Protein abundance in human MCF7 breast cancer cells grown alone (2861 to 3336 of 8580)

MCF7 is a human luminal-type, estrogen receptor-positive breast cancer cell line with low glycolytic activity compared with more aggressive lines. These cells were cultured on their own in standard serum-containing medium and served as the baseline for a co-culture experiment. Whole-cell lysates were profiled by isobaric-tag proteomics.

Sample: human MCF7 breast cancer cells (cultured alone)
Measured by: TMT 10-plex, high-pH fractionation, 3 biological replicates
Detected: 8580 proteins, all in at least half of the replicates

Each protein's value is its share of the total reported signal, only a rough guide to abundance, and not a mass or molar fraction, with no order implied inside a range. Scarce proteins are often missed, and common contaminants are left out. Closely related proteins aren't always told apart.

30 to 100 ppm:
Alpha- and gamma-adaptin-binding protein p34 (AAGAB); AP2-associated protein kinase 1 (AAK1); ATP-binding cassette sub-family A member 2 (ABCA2); ATP-binding cassette sub-family C member 5 (ABCC5); BRISC complex subunit Abraxas 2 (ABRAXAS2); Low molecular weight phosphotyrosine protein phosphatase (ACP1); Alpha-adducin (ADD1); AF4/FMR2 family member 4 (AFF4); Ferroptosis suppressor protein 1 (AIFM2); A-kinase anchor protein 11 (AKAP11); A-kinase anchor protein 17A (AKAP17A); A-kinase anchor protein 8-like (AKAP8L); Aldo-keto reductase family 1 member B1 (AKR1B1); Alpha-1,3/1,6-mannosyltransferase ALG2 (ALG2); Anaphase-promoting complex subunit 2 (ANAPC2); Ankyrin repeat domain-containing protein 17 (ANKRD17); Serine/threonine-protein phosphatase 6 regulatory ankyrin repeat subunit C (ANKRD52); Ankyrin repeat and SAM domain-containing protein 1A (ANKS1A); AP-1 complex subunit gamma-like 2 (AP1G2); AP-4 complex subunit epsilon-1 (AP4E1); Amyloid beta precursor like protein 2 (APLP2); MICOS complex subunit MIC27 (APOOL); Amyloid-beta precursor protein (APP); DCC-interacting protein 13-beta (APPL2).
Arf-GAP with Rho-GAP domain, ANK repeat and PH domain-containing protein 1 (ARAP1); Arginine and glutamate-rich protein 1 (ARGLU1); Rho GTPase-activating protein 29 (ARHGAP29); Rho guanine nucleotide exchange factor 5 (ARHGEF5); AT-rich interactive domain-containing protein 4A (ARID4A); PRA1 family protein 3 (ARL6IP5); ADP-ribosylation factor-like protein 8B (ARL8B); Beta-arrestin-1 (ARRB1); Activating signal cointegrator 1 complex subunit 2 (ASCC2); Arginyl-tRNA--protein transferase 1 (ATE1); Autophagy-related protein 16-1 (ATG16L1); Autophagy-related protein 9A (ATG9A); ATP synthase peripheral stalk subunit F6, mitochondrial (ATP5PF); V-type proton ATPase subunit D (ATP6V1D); V-type proton ATPase subunit F (ATP6V1F); Probable phospholipid-transporting ATPase IIA (ATP9A); Lipid droplet-regulating VLDL assembly factor AUP1 (AUP1); Apoptosis regulator BAX (BAX); Mitochondrial chaperone BCS1 (BCS1L); RecQ-like DNA helicase BLM (BLM); Transcription factor BTF3 homolog 4 (BTF3L4); Mitotic checkpoint serine/threonine-protein kinase BUB1 beta (BUB1B); Calpain-7 (CAPN7); Coiled-coil domain containing 12, isoform CRA_a (CCDC12).
Mitochondrial potassium channel (CCDC51); Coiled-coil domain-containing protein 9 (CCDC9); Cyclin-K (CCNK); Cyclin-T1 (CCNT1); CD276 antigen (CD276); CD59 glycoprotein (CD59); Cell division cycle-associated protein 2 (CDCA2); Borealin (CDCA8); Cyclin-dependent kinase 7 (CDK7); Chromodomain Y-like protein (CDYL); Centrosomal protein of 55 kDa (CEP55); Chromatin assembly factor 1 subunit A (CHAF1A); Chromodomain-helicase-DNA-binding protein 7 (CHD7); Choline dehydrogenase, mitochondrial (CHDH); Charged multivesicular body protein 1a (CHMP1A); Charged multivesicular body protein 3 (CHMP3); Chromosome transmission fidelity protein 18 homolog (CHTF18); Inhibitor of nuclear factor kappa-B kinase subunit alpha (CHUK); Probable cytosolic iron-sulfur protein assembly protein CIAO1 (CIAO1); Protein capicua homolog (CIC); CDGSH iron-sulfur domain-containing protein 1 (CISD1); Chloride intracellular channel protein 3 (CLIC3); Calponin (CNN2); CCR4-NOT transcription complex subunit 2 (CNOT2).
CCR4-NOT transcription complex subunit 3 (CNOT3); CCR4-NOT transcription complex subunit 9 (CNOT9); Bifunctional coenzyme A synthase (COASY); Cordon-bleu protein-like 1 (COBLL1); COP9 signalosome complex subunit 7a (COPS7A); Coronin-1A (CORO1A); Cytochrome c oxidase subunit 6C (COX6C); Cytochrome c oxidase subunit 7A2, mitochondrial (COX7A2); Adapter molecule crk (CRK); C-terminal-binding protein 2 (CTBP2); Cullin-7 (CUL7); Protein CutA (CUTA); Spliceosome-associated protein CWC27 homolog (CWC27); Cytochrome P450 20A1 (CYP20A1); CXXC motif containing zinc binding protein (CZIB); Disheveled-associated activator of morphogenesis 1 (DAAM1); Diacylglycerol lipase-beta (DAGLB); Lariat debranching enzyme (DBR1); DDB1- and CUL4-associated factor 7 (DCAF7); m7GpppX diphosphatase (DCPS); Dynactin subunit 4 (DCTN4); DCN1-like protein 1 (DCUN1D1); Putative hydrolase DDAH2 (DDAH2); D-dopachrome decarboxylase (DDT).
Probable ATP-dependent RNA helicase DDX52 (DDX52); Deoxyribose-phosphate aldolase (DERA); Dihydroorotate dehydrogenase (quinone), mitochondrial (DHODH); Dehydrogenase/reductase SDR family member 1 (DHRS1); Dehydrogenase/reductase SDR family member 7 (DHRS7); Dehydrogenase/reductase SDR family member 7B (DHRS7B); ATP-dependent RNA helicase DHX33 (DHX33); Disks large-associated protein 4 (DLGAP4); DnaJ homolog subfamily C member 10 (DNAJC10); DnaJ homolog subfamily C member 15 (DNAJC15); DnaJ homolog subfamily C member 21 (DNAJC21); Dedicator of cytokinesis protein 5 (DOCK5); D-aminoacyl-tRNA deacylase 1 (DTD1); tRNA-dihydrouridine(20) synthase [NAD(P)+]-like (DUS2); Dynein light chain 1, cytoplasmic (DYNLL1); Dual specificity tyrosine-phosphorylation-regulated kinase 1A (DYRK1A); Nondiscriminating glutamyl-tRNA synthetase EARS2, mitochondrial (EARS2); Protein ecdysoneless homolog (ECD); Protein ECT2 (ECT2); ER degradation-enhancing alpha-mannosidase-like protein 3 (EDEM3); Eukaryotic elongation factor 2 kinase (EEF2K); Elongator complex protein 2 (ELP2); Endoplasmic reticulum membrane protein complex subunit 7 (EMC7); ER membrane protein complex subunit 8 (EMC8).
Echinoderm microtubule-associated protein-like 3 (EML3); BRCA2-interacting transcriptional repressor EMSY (EMSY); Transcription and mRNA export factor ENY2 (ENY2); Protein 4.1 (EPB41); GTPase Era, mitochondrial (ERAL1); Endoplasmic reticulum-Golgi intermediate compartment protein 3 (ERGIC3); Erlin-1 (ERLIN1); Ena/VASP-like protein (EVL); Exosome complex component RRP43 (EXOSC8); 2-oxoisovalerate dehydrogenase subunit alpha (F5H5P2); Fatty-acid amide hydrolase 1 (FAAH); Fumarylacetoacetase (FAH); Protein FAM136A (FAM136A); Protein FAM177A1 (FAM177A1); Phenylalanine--tRNA ligase, mitochondrial (FARS2); FAST kinase domain-containing protein 5, mitochondrial (FASTKD5); F-box only protein 3 (FBXO3); F-BAR domain only protein 2 (FCHO2); Formin-binding protein 4 (FNBP4); Fibronectin type-III domain-containing protein 3A (FNDC3A); Forkhead box protein K1 (FOXK1); Gamma-aminobutyric acid receptor-associated protein-like 2 (GABARAPL2); GA-binding protein alpha chain (GABPA); UDP-glucose 4-epimerase (GALE).
Glutamate--cysteine ligase regulatory subunit (GCLM); Glycine cleavage system H protein, mitochondrial (GCSH); Ribosome-releasing factor 2, mitochondrial (GFM2); Gamma-glutamyl hydrolase (GGH); Glucose-induced degradation protein 8 homolog (GID8); mRNA export factor GLE1 (GLE1); Glutamine synthetase (GLUL); Glia maturation factor beta (GMFB); GEM-interacting protein (GMIP); Guanine nucleotide-binding protein-like 3-like protein (GNL3L); Dihydroxyacetone phosphate acyltransferase (GNPAT); Golgi integral membrane protein 4 (GOLIM4); G patch domain-containing protein 1 (GPATCH1); Progranulin (GRN); Glutathione S-transferase P (GSTP1); Transcription initiation factor IIE subunit beta (GTF2E2); General transcription factor IIH subunit 1 (GTF2H1); Glycogenin-1 (GYG1); Histone H1.2 (H1-2); Histone H3-7 (H3-7); Histone H3.2 (H3C15); HEAT repeat-containing protein 3 (HEATR3); E3 ubiquitin-protein ligase HECTD3 (HECTD3); Protein HGH1 homolog (HGH1).
Adenosine 5'-monophosphoramidase HINT2 (HINT2); BLOC-2 complex member HPS3 (HPS3); Heat shock protein beta-8 (HSPB8); Dynein axonemal assembly factor 10 (HZGJ); Inhibitor of Bruton tyrosine kinase (IBTK); Antiviral innate immune response effector IFIT1 (IFIT1); Interferon-induced protein with tetratricopeptide repeats 5 (IFIT5); Inner centromere protein (INCENP); Integrator complex subunit 12 (INTS12); Integrator complex subunit 13 (INTS13); Integrator complex subunit 2 (INTS2); Integrator complex subunit 8 (INTS8); Integrator complex subunit 9 (INTS9); Importin-8 (IPO8); IQ motif and SEC7 domain-containing protein 1 (IQSEC1); Insulin receptor substrate 1 (IRS1); Interferon-stimulated 20 kDa exonuclease-like 2 (ISG20L2); Pre-mRNA-splicing factor ISY1 homolog (ISY1); Integrin alpha-3 (ITGA3); Integral membrane protein 2B (ITM2B); Inosine triphosphate pyrophosphatase (ITPA); Inositol-tetrakisphosphate 1-kinase (ITPK1); Bifunctional arginine demethylase and lysyl-hydroxylase JMJD6 (JMJD6); Lysine-specific demethylase 5B (KDM5B).
Sickle tail protein homolog (KIAA1217); Uncharacterized protein KIAA1671 (KIAA1671); Uncharacterized protein KIAA2013 (KIAA2013); Histone-lysine N-methyltransferase 2D (KMT2D); Endoribonuclease LACTB2 (LACTB2); Laminin subunit gamma-1 (LAMC1); LanC-like protein 2 (LANCL2); RNA polymerase-associated protein LEO1 (LEO1); VIP36-like protein (LMAN2L); LIM and cysteine-rich domains protein 1 (LMCD1); Protein LRATD2 (LRATD2); Leucine-rich repeat-containing protein 40 (LRRC40); Protein LSM14 homolog A (LSM14A); U6 snRNA-associated Sm-like protein LSm4 (LSM4); Protein LTV1 homolog (LTV1); E3 ubiquitin-protein transferase MAEA (MAEA); Dual specificity mitogen-activated protein kinase kinase 4 (MAP2K4); Mitogen-activated protein kinase kinase kinase kinase 4 (MAP4K4); Mitogen-activated protein kinase 9 (MAPK9); MAP kinase-activated protein kinase 2 (MAPKAPK2); Methionine--tRNA ligase, mitochondrial (MARS2); Serine/threonine-protein kinase greatwall (MASTL); Methyl-CpG-binding domain protein 4 (MBD4); NAD-dependent malic enzyme, mitochondrial (ME2).
Mediator of RNA polymerase II transcription subunit 17 (MED17); Mediator of RNA polymerase II transcription subunit 24 (MED24); Protein MEMO1 (MEMO1); Mitochondrial genome maintenance exonuclease 1 (MGME1); Calcium uptake protein 1, mitochondrial (MICU1); Multiple inositol polyphosphate phosphatase 1 (MINPP1); GATOR2 complex protein MIOS (MIOS); Multiple myeloma tumor-associated protein 2 (MMTAG2); MOB-like protein phocein (MOB4); Adenylyltransferase and sulfurtransferase MOCS3 (MOCS3); MORC family CW-type zinc finger protein 3 (MORC3); DNA-3-methyladenine glycosylase (MPG); M-phase phosphoprotein 6 (MPHOSPH6); Large ribosomal subunit protein uL13m (MRPL13); Large ribosomal subunit protein uL16m (MRPL16); Large ribosomal subunit protein bL19m (MRPL19); Large ribosomal subunit protein bL28m (MRPL28); Large ribosomal subunit protein uL4m (MRPL4); Large ribosomal subunit protein mL40 (MRPL40); Large ribosomal subunit protein mL41 (MRPL41); Large ribosomal subunit protein mL46 (MRPL46); Large ribosomal subunit protein mL62 (MRPL58); Large ribosomal subunit protein bL9m (MRPL9); Small ribosomal subunit protein uS15m (MRPS15).
Large ribosomal subunit protein mL65 (MRPS30); Mitochondrial carrier homolog 1 (MTCH1); Myotubularin-related protein 12 (MTMR12); Metaxin-1 (MTX1); Diphosphomevalonate decarboxylase (MVD); Mevalonate kinase (MVK); MYG1 exonuclease (MYG1); N-alpha-acetyltransferase 16, NatA auxiliary subunit (NAA16); NGFI-A-binding protein 2 (NAB2); NEDD8-activating enzyme E1 regulatory subunit (NAE1); Alpha-N-acetylglucosaminidase (NAGLU); Condensin-2 complex subunit D3 (NCAPD3); Nuclear receptor coactivator 3 (NCOA3); Nucleoporin NDC1 (NDC1); NADH dehydrogenase [ubiquinone] 1 alpha subcomplex subunit 5 (NDUFA5); NADH dehydrogenase [ubiquinone] 1 alpha subcomplex subunit 6 (NDUFA6); Complex I intermediate-associated protein 30, mitochondrial (NDUFAF1); NADH dehydrogenase [ubiquinone] 1 beta subcomplex subunit 9 (NDUFB9); Nectin-2 (NECTIN2); Neurofibromin (NF1); NFU1 iron-sulfur cluster scaffold homolog, mitochondrial (NFU1); NF-X1-type zinc finger protein NFXL1 (NFXL1); Na(+)/H(+) exchange regulatory cofactor NHE-RF2 (NHERF2); H/ACA ribonucleoprotein complex subunit 2 (NHP2).
NIF3-like protein 1 (NIF3L1); Nucleoside diphosphate kinase 3 (NME3); Nucleolar MIF4G domain-containing protein 1 (NOM1); Carboxyl-terminal PDZ ligand of neuronal nitric oxide synthase protein (NOS1AP); 5'-nucleotidase domain-containing protein 2 (NT5DC2); N-terminal Xaa-Pro-Lys N-methyltransferase 1 (NTMT1); Tudor-interacting repair regulator protein (NUDT16L1); Nucleoporin Nup37 (NUP37); Nucleolar and spindle-associated protein 1 (NUSAP1); Origin recognition complex subunit 1 (ORC1); Origin recognition complex subunit 5 (ORC5); Oxysterol-binding protein-related protein 2 (OSBPL2); OTU domain-containing protein 4 (OTUD4); Prolyl 3-hydroxylase 1 (P3H1); Platelet-activating factor acetylhydrolase IB subunit alpha1 (PAFAH1B3); Polyadenylate-binding protein-interacting protein 1 (PAIP1); PALM2-AKAP2 fusion protein (PALM2AKAP2); Protein PALS2 (PALS2); Partitioning defective 6 homolog beta (PARD6B); Protein mono-ADP-ribosyltransferase PARP4 (PARP4); Protein PAT1 homolog 1 (PATL1); Propionyl-CoA carboxylase alpha chain, mitochondrial (PCCA); mRNA (2'-O-methyladenosine-N(6)-)-methyltransferase (PCIF1); Ethanolamine-phosphate cytidylyltransferase (PCYT2).
Programmed cell death protein 4 (PDCD4); Myomegalin (PDE4DIP); [Pyruvate dehydrogenase (acetyl-transferring)] kinase isozyme 3, mitochondrial (PDK3); Peflin (PEF1); Peroxisomal membrane protein 11B (PEX11B); Peroxisomal membrane protein PEX14 (PEX14); Peroxisomal biogenesis factor 19 (PEX19); Prefoldin subunit 1 (PFDN1); Phosphoglycerate kinase 2 (PGK2); Membrane-associated progesterone receptor component 2 (PGRMC2); PHD finger-like domain-containing protein 5A (PHF5A); PHD finger protein 6 (PHF6); 14 kDa phosphohistidine phosphatase (PHPT1); Phosphatidylinositol 4-kinase type 2-alpha (PI4K2A); Phosphatidylinositol 3-kinase catalytic subunit type 3 (PIK3C3); Phosphatidylinositol 4,5-bisphosphate 3-kinase catalytic subunit beta isoform (PIK3CB); Serine/threonine-protein kinase N1 (PKN1); 1-phosphatidylinositol 4,5-bisphosphate phosphodiesterase beta-1 (PLCB1); Phosphomevalonate kinase (PMVK); Podocalyxin (PODXL); Protein O-glucosyltransferase 3 (POGLUT3); DNA polymerase epsilon subunit 3 (POLE3); DNA-directed RNA polymerase II subunit RPB3 (POLR2C); DNA-directed RNA polymerases I, II, and III subunit RPABC1 (POLR2E).
Phosphopantothenate--cysteine ligase (PPCS); Peptidyl-prolyl cis-trans isomerase G (PPIG); Inositol hexakisphosphate and diphosphoinositol-pentakisphosphate kinase 2 (PPIP5K2); Protein phosphatase 1B (PPM1B); Serine/threonine-protein phosphatase PP1-beta catalytic subunit (PPP1CB); Protein phosphatase inhibitor 2 (PPP1R2); Protein phosphatase 1 regulatory subunit 21 (PPP1R21); Nuclear inhibitor of protein phosphatase 1 (PPP1R8); Serine/threonine-protein phosphatase 4 regulatory subunit 1 (PPP4R1); Palmitoyl-protein thioesterase 1 (PPT1); Prolyl endopeptidase-like (PREPL); Protein kinase C alpha type (PRKCA); Pre-mRNA-splicing factor 38A (PRPF38A); Pre-mRNA-splicing factor 38B (PRPF38B); Exopolyphosphatase PRUNE1 (PRUNE1); Phosphoserine aminotransferase (PSAT1); Proteasome subunit beta type-6 (PSMB6); 26S proteasome non-ATPase regulatory subunit 10 (PSMD10); 26S proteasome non-ATPase regulatory subunit 9 (PSMD9); Proteasome inhibitor PI31 subunit (PSMF1); Polypyrimidine tract-binding protein 3 (PTBP3); Inactive tyrosine-protein kinase 7 (PTK7); Tyrosine-protein phosphatase non-receptor type 12 (PTPN12); Tyrosine-protein phosphatase non-receptor type 2 (PTPN2).
Queuine tRNA-ribosyltransferase accessory subunit 2 (QTRT2); Ras-related protein Rab-12 (RAB12); Ras-related protein Rab-43 (RAB43); Ras-related protein Rab-4A (RAB4A); Ras-related protein Rab-5B (RAB5B); Ral GTPase-activating protein subunit beta (RALGAPB); Ran-binding protein 3 (RANBP3); Ran-binding protein 6 (RANBP6); Ras-related protein Rap-1A (RAP1A); RNA-binding protein 3 (RBM3); RNA-binding protein 5 (RBM5); RNA-binding protein 6 (RBM6); Oligoribonuclease, mitochondrial (REXO2); Rho-related GTP-binding protein RhoG (RHOG); E3 ubiquitin-protein ligase RNF25 (RNF25); Replication protein A 32 kDa subunit (RPA2); Ribosomal protein S6 kinase alpha-4 (RPS6KA4); Ras-related GTP-binding protein C (RRAGC); Ribonucleoside-diphosphate reductase subunit M2 B (RRM2B); Ribosomal RNA-processing protein 8 (RRP8); Reticulon-3 (RTN3); RUN and FYVE domain-containing protein 2 (RUFY2); Protein S100-A14 (S100A14); Protein SAAL1 (SAAL1).
Splicing factor, arginine/serine-rich 19 (SCAF1); SR-related and CTD-associated factor 4 (SCAF4); SR-related and CTD-associated factor 8 (SCAF8); Scavenger receptor class B member 1 (SCARB1); Saccharopine dehydrogenase-like oxidoreductase (SCCPDH); Serine dehydratase-like (SDSL); Protein transport protein Sec24A (SEC24A); Protein transport protein Sec24B (SEC24B); Selenocysteine insertion sequence-binding protein 2 (SECISBP2); Selenide, water dikinase 1 (SEPHS1); Splicing factor, suppressor of white-apricot homolog (SFSWAP); SHC-transforming protein 1 (SHC1); Protein Shroom2 (SHROOM2); Signal-induced proliferation-associated 1-like protein 3 (SIPA1L3); NAD-dependent protein deacetylase sirtuin-1 (SIRT1); Mitochondrial ornithine transporter 1 (SLC25A15); Long-chain fatty acid transport protein 3 (SLC27A3); Acetyl-coenzyme A transporter 1 (SLC33A1); Sodium-coupled neutral amino acid transporter 1 (SLC38A1); Anion exchange protein 2 (SLC4A2); Sodium bicarbonate cotransporter 3 (SLC4A7); Small acidic protein (SMAP); Stromal membrane-associated protein 1 (SMAP1); SWI/SNF-related matrix-associated actin-dependent regulator of chromatin subfamily A member 2 (SMARCA2).
Synaptosomal-associated protein 23 (SNAP23); U2 small nuclear ribonucleoprotein B'' (SNRPB2); Small nuclear ribonucleoprotein F (SNRPF); Beta-2-syntrophin (SNTB2); Sorting nexin-9 (SNX9); Sortilin (SORT1); Son of sevenless homolog 1 (SOS1); Spermatogenesis-associated serine-rich protein 2 (SPATS2); Kinetochore protein Spc24 (SPC24); Signal peptidase complex subunit 1 (SPCS1); 28S rRNA (uridine-N(3))-methyltransferase (SPOUT1); Stromal interaction molecule 1 (STIM1); Serine/threonine-protein kinase 24 (STK24); STE20/SPS1-related proline-alanine-rich protein kinase (STK39); Striatin-3 (STRN3); Protein STX16-NPEPL1 (STX16-NPEPL1); Syntaxin-7 (STX7); Protein SYNJ2BP-COX16 (SYNJ2BP-COX16); Synergin gamma (SYNRG); Transcription initiation factor TFIID subunit 1 (TAF1); Transcription initiation factor TFIID subunit 2 (TAF2); Transcription initiation factor TFIID subunit 6 (TAF6); Protein TANC1 (TANC1); T-box transcription factor TBX2 (TBX2).
Telomeric repeat-binding factor 2-interacting protein 1 (TERF2IP); Testis-expressed protein 264 (TEX264); THO complex subunit 6 (THOC6); THO complex subunit 7 (THOC7); Thymocyte nuclear protein 1 (THYN1); Fructose-2,6-bisphosphatase TIGAR (TIGAR); Talin-2 (TLN2); Delta(14)-sterol reductase TM7SF2 (TM7SF2); Translation machinery-associated protein 7 (TMA7); Calcium load-activated calcium channel (TMCO1); Transmembrane emp24 domain-containing protein 4 (TMED4); Transmembrane emp24 domain-containing protein 5 (TMED5); Voltage-gated monoatomic cation channel TMEM109 (TMEM109); Putative divalent cation/proton antiporter TMEM165 (TMEM165); Mitochondrial import receptor subunit TOM20 homolog (TOMM20); Mitochondrial import receptor subunit TOM5 homolog (TOMM5); DNA topoisomerase 2-binding protein 1 (TOPBP1); Torsin-3A (TOR3A); EKC/KEOPS complex subunit TP53RK (TP53RK); Trafficking protein particle complex subunit 11 (TRAPPC11); E3 ubiquitin-protein ligase TRIM56 (TRIM56); Cdc42-interacting protein 4 (TRIP10); tRNA (uracil-5-)-methyltransferase homolog A (TRMT2A); Tuberin (TSC2).
Tetratricopeptide repeat protein 19, mitochondrial (TTC19); Tetratricopeptide repeat protein 39A (TTC39A); Transcription termination factor 1 (TTF1); Dual specificity protein kinase TTK (TTK); Tubulin beta-2A chain (TUBB2A); Gamma-tubulin complex component 3 (TUBGCP3); Thioredoxin domain-containing protein 9 (TXNDC9); UDP-N-acetylhexosamine pyrophosphorylase-like protein 1 (UAP1L1); NEDD8-activating enzyme E1 catalytic subunit (UBA3); Ubiquitin-associated protein 2 (UBAP2); Ubiquitin-conjugating enzyme E2 S (UBE2S); Ubiquitin-like domain-containing CTD phosphatase 1 (UBLCP1); Ubinuclein-1 (UBN1); UBX domain-containing protein 7 (UBXN7); Ubiquitin carboxyl-terminal hydrolase 11 (USP11); Ubiquitin carboxyl-terminal hydrolase 16 (USP16); U3 small nucleolar RNA-associated protein 25 homolog (UTP25); Spermatogenesis-defective protein 39 homolog (VIPAS39); Vacuolar protein sorting-associated protein 28 homolog (VPS28); Vacuolar protein sorting-associated protein 33A (VPS33A); Vacuolar protein sorting-associated protein 4B (VPS4B); Tryptophan--tRNA ligase, mitochondrial (WARS2); Actin-binding protein WASF2 (WASF2); WD repeat and FYVE domain-containing protein 1 (WDFY1).
WD repeat-containing protein 18 (WDR18); WD repeat-containing protein 26 (WDR26); WD repeat-containing protein 48 (WDR48); NEDD4-like E3 ubiquitin-protein ligase WWP2 (WWP2); Xaa-Pro aminopeptidase 3 (XPNPEP3); Exportin-6 (XPO6); YTH domain-containing protein 1 (YTHDC1); 3'-5' RNA helicase YTHDC2 (YTHDC2); YTH domain-containing family protein 3 (YTHDF3); Zinc finger and BTB domain-containing protein 11 (ZBTB11); Zinc finger C2HC domain-containing protein 1A (ZC2HC1A); Zinc finger CCCH domain-containing protein 4 (ZC3H4); Zinc finger homeobox protein 3 (ZFHX3); Zinc finger protein-like 1 (ZFPL1); Zinc finger MYND domain-containing protein 11 (ZMYND11); Zinc finger protein 280C (ZNF280C); DBIRD complex subunit ZNF326 (ZNF326); Zinc finger protein 512 (ZNF512); Zinc finger protein 592 (ZNF592); Box C/D snoRNA protein 1 (ZNHIT6).